# Saccharomyces cerevisiae NADH-cytochrome b5 reductase 2 (MCR1) [P36060]

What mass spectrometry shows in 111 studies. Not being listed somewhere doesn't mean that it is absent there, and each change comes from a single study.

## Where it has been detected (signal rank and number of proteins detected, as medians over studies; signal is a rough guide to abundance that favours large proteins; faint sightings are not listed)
colonies; #83 of 2500 (1 study)
meiotic cells; #100 of 2600 (1 study)
cultured cells; #400 of 2800 (92 studies, middle half 290 to 660)
yeast bread (Triticum aestivum with Saccharomyces cerevisiae); #300 of 1400 (1 study)

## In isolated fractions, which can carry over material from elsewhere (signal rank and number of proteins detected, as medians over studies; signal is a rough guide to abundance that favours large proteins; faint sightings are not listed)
cultured cells, mitochondria; #81 of 2600 (7 studies, 33 to 160)
cultured cells, vacuolar membrane; #240 of 2600 (1 study)
cultured cells, vacuoles; #220 of 2000 (2 studies, 150 to 280)
cultured cells, 3,000 g pellet; #360 of 3900 (1 study)
cultured cells, 1,000 g pellet; #390 of 3900 (1 study)
cultured cells, carbonate-washed membranes; #390 of 2900 (1 study)
cultured cells, ER membranes, Elo3 immunoisolation; #370 of 2100 (1 study)
cultured cells, ER membranes, Rtn1 immunoisolation; #340 of 1600 (1 study)
cultured cells, soluble fraction; #530 of 2700 (3 studies, 510 to 650)
cultured cells, insoluble fraction; #580 of 3000 (2 studies, 500 to 660)
cultured cells, nucleus; #610 of 3400 (2 studies, 470 to 760)
cultured cells, 6,000 g pellet; #850 of 4000 (1 study)
cultured cells, crude membranes; #870 of 3500 (1 study)
cultured cells, chromatin; #1100 of 4000 (1 study)

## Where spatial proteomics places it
mitochondrion; yeast cells

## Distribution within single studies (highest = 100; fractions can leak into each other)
fractions of cultured cells: ER membranes, Rtn1 immunoisolation 100, carbonate-washed membranes 54, crude membranes 26, whole 21
fractions of cultured cells: 3,000 g pellet 100, 1,000 g pellet 79, 6,000 g pellet 26, cytosol 10, down to 78,000 g pellet 3

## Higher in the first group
wild-type Saccharomyces cerevisiae cells grown in SCD medium | tunicamycin (4 h) vs untreated | 2.4-fold (n=4)
wild-type Saccharomyces cerevisiae cells grown in SCD medium | rpn4 deletion vs wild type, both untreated | 1.8-fold (n=4)
wild-type Saccharomyces cerevisiae cells grown in SCD medium | tunicamycin (4 h) vs untreated, in rpn4 deletion cells | 1.6-fold (n=4)
exponentially growing Saccharomyces cerevisiae W303 cells in YEPD medium at 25 °C | ubc4 deletion vs wild type | 1.4-fold (n=3)
whole-cell homogenate of Saccharomyces cerevisiae (strain SSY122) cells grown in SCD medium | 2 ug/ml tunicamycin (3 h) vs untreated | 1.6-fold (n=3)
Saccharomyces cerevisiae cells | ethanol vs glucose as carbon source, wild type | 9.6-fold (n=4)

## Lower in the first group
Saccharomyces cerevisiae cells | 42 °C for 60 min vs 25 °C, Hsf1-depleted Msn2/4-deleted cells | 1.7-fold (n=3)
Saccharomyces cerevisiae cells | 37 °C for 60 min vs 25 °C, Hsf1-depleted Msn2/4-deleted cells | 1.6-fold (n=3)
Saccharomyces cerevisiae cells | Hsf1 depletion with Msn2/Msn4 deletion vs wild type, at 37 °C for 60 min | 1.8-fold (n=3)
Saccharomyces cerevisiae cells | Hsf1 depletion with Msn2/Msn4 deletion vs wild type, at 42 °C for 60 min | 2.5-fold (n=3); this study has 2 more such comparisons
Saccharomyces cerevisiae cells | 2 h recovery vs YPE growth, wild type | 1.9-fold (n=3)
Saccharomyces cerevisiae BY4741 rrp6 deletion cells vs Saccharomyces cerevisiae BY4741 wild-type cells | rrp6 deletion vs wild type, both naive | 1.7-fold (n=4)
Saccharomyces cerevisiae cells grown on synthetic minimal glucose medium for 24 h | PMR1 deletion vs wild type | 1.3-fold (n=3)
Saccharomyces cerevisiae W303-derived yeast cells | pho81 deletion vs wild type, both under phosphate starvation | 1.6-fold (n=3)
Saccharomyces cerevisiae W303-derived yeast cells | atg13 pho81 double deletion vs wild type, both under phosphate starvation | 1.7-fold (n=3)
mitochondria isolated from Saccharomyces cerevisiae YPH499 cells | 37 °C vs 23 °C in wild type | 5-fold (n=4)

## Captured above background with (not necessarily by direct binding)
anti-ALFA pull-downs from isolated mitochondria of Saccharomyces cerevisiae W303 strains | Phb1-ALFA pull-down vs untagged wild type, both treated with DSG | 3.9-fold (n=5)
GFP-Trap pull-downs from baker's yeast cells | Pwp2-GFP pull-down vs GFP alone, both with b2-DHFR clogger induced | 2.4-fold (n=4)
streptavidin pull-downs of biotinylated proteins from isolated mitochondria of Saccharomyces cerevisiae | intermembrane space APEX vs no APEX, wild type | 17-fold (n=4)

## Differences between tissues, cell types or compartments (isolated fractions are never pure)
high-speed sedimentation fractions of cross-linked lysate of Saccharomyces cerevisiae cells expressing Myc-tagged Tpk3 | pellet vs supernatant fraction, unstressed | 8.3-fold lower (n=3)
Saccharomyces cerevisiae cells expressing Elo3 bait grown in SCD complete medium | Elo3-isolated ER membranes vs whole cell lysate | 5.6-fold higher (n=3)
Saccharomyces cerevisiae cells expressing Rtn1 bait grown in SCD complete medium | Rtn1-isolated ER membranes vs whole cell lysate | 5.3-fold higher (n=3)

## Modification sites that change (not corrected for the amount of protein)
S100 phosphorylation (P36060): Saccharomyces cerevisiae cells grown in SD medium | 8 days of starvation vs exponential growth, both untreated | quantified only in day 8 untreated (n=3)
S37 phosphorylation (P36060): Saccharomyces cerevisiae cells grown in SD medium | 8 days of starvation vs exponential growth, both untreated | quantified only in day 8 untreated (n=3)